== HA-E2f1 immunoprecipitation from stage 8 Xenopus tropicalis embryos ==

E2F1 is a transcription factor that switches on genes needed for entry into S phase of the cell cycle, and it binds DNA as a heterodimer with a DP partner protein. Xenopus tropicalis embryos were injected at the one-cell stage with mRNA encoding HA-tagged E2f1. At stage 8, the blastula stage around the midblastula transition, the embryos were lysed and the tagged protein was pulled down with an anti-HA antibody. These pull-downs were compared with anti-HA pull-downs from control embryos.

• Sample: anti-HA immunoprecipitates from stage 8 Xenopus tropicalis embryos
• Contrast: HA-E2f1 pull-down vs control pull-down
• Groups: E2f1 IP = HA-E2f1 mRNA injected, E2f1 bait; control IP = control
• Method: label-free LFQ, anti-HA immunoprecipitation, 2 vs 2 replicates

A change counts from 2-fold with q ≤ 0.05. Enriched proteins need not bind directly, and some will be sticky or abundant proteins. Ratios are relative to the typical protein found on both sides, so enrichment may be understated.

Of 379 proteins compared, 50 were enriched.

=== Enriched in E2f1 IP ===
• cct3 (T-complex protein 1 subunit gamma); 6.5-fold, 2/2 agree
• cct8 (T-complex protein 1 subunit theta); 6.3-fold, 2/2 agree
• rpl10a (Ribosomal protein); 5-fold, 2/2 agree
• ctsc (Dipeptidyl peptidase 1); 4.9-fold, 2/2 agree
• phb1 (Prohibitin); 4.8-fold, 2/2 agree
• mgst3 (Glutathione S-transferase 3, mitochondrial); 4.8-fold, 2/2 agree
• gsn (Gelsolin); 4.3-fold, 2/2 agree
• cct7 (T-complex protein 1 subunit eta); 4.2-fold, 2/2 agree
• cct2 (T-complex protein 1 subunit beta); 4.1-fold, 2/2 agree
• rplp0 (60S acidic ribosomal protein P0); 3.8-fold, 2/2 agree
• cox5a (Cytochrome c oxidase subunit 5A, mitochondrial); 3.8-fold, 2/2 agree
• myl6 (Myosin alkali light chain 6, smooth muscle form); 3.7-fold, 2/2 agree
• cct5 (T-complex protein 1 subunit epsilon); 3.7-fold, 2/2 agree
• rpl6 (Large ribosomal subunit protein eL6); 3.6-fold, 2/2 agree
• eef1b (Elongation factor 1-beta); 3.5-fold, 2/2 agree
• ywhaz (14-3-3 protein zeta); 3.5-fold, 2/2 agree
• rpl35a (Large ribosomal subunit protein eL33); 3.4-fold, 2/2 agree
• tcp1 (T-complex protein 1 subunit alpha); 3.4-fold, 2/2 agree
• ftcd (Formimidoyltransferase-cyclodeaminase); 3.1-fold, 2/2 agree
• rpl4 (Ribosomal protein L4); 3.1-fold, 2/2 agree
• rps8 (40S ribosomal protein S8); 3-fold, 2/2 agree
• myh9 (Myosin-9); 3-fold, 2/2 agree
• rpl15 (Ribosomal protein L15); 3-fold, 2/2 agree
• hadha (Trifunctional enzyme subunit alpha, mitochondrial); 3-fold, 2/2 agree
• cct6a (Chaperonin containing TCP1, subunit 6A (Zeta 1)); 2.9-fold, 2/2 agree
• hspa9 (Stress-70 protein, mitochondrial); 2.8-fold, 2/2 agree
• cox2 (Cytochrome c oxidase subunit 2); 2.8-fold, 2/2 agree
• prdx2 (Peroxiredoxin-2); 2.8-fold, 2/2 agree
• copa (Coatomer subunit alpha); 2.8-fold, 2/2 agree
• cyc1 (Cytochrome c1, heme protein, mitochondrial); 2.7-fold, 2/2 agree
• rpl13a (Large ribosomal subunit protein uL13); 2.7-fold, 2/2 agree
• rpl3 (Large ribosomal subunit protein uL3); 2.7-fold, 2/2 agree
• upk3a (Nucleoporin 50kDa); 2.6-fold, 2/2 agree
• rpl18 (60S ribosomal protein L18); 2.6-fold, 2/2 agree
• rpl7a (60S ribosomal protein L7a); 2.4-fold, 2/2 agree
• rpl27 (60S ribosomal protein L27); 2.4-fold, 2/2 agree
• myl12b (MGC69457 protein); 2.3-fold, 2/2 agree
• eef1a1o (Elongation factor 1-alpha); 2.2-fold, 2/2 agree
• ndufa9 (NADH dehydrogenase [ubiquinone] 1 alpha subcomplex subunit 9, mitochondrial); 2.2-fold, 2/2 agree
• cox5b.2 (Cytochrome c oxidase subunit 5B, mitochondrial); 2.2-fold, 2/2 agree
• vtga1 (Uncharacterized XB5965023); 2.1-fold, 2/2 agree

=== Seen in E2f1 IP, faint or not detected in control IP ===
• stk31 (Serine/threonine-protein kinase 31 isoform X2); 2/2 replicates
• otx1 (Homeobox protein OTX1); 2/2 replicates
• e2f1 (E2F transcription factor 1); 2/2 replicates
• dnaaf2 (Protein kintoun); 2/2 replicates
• acly (ATP-citrate synthase); 2/2 replicates
• tfdp1 (Transcription factor); 2/2 replicates
• arrdc1 (Arrestin domain-containing protein 1); 2/2 replicates
• ruvbl2 (RuvB-like helicase); 2/2 replicates
• cbx3 (Cbx3 protein); 2/2 replicates

The DP partner Tfdp1 was detected with the E2f1 bait and not in the control, consistent with the canonical E2F–DP heterodimer. The highest fold changes are dominated by subunits of the CCT/TRiC chaperonin, ribosomal proteins and mitochondrial proteins. These are common in pull-downs and may partly reflect folding or translation of the overexpressed bait rather than specific partners.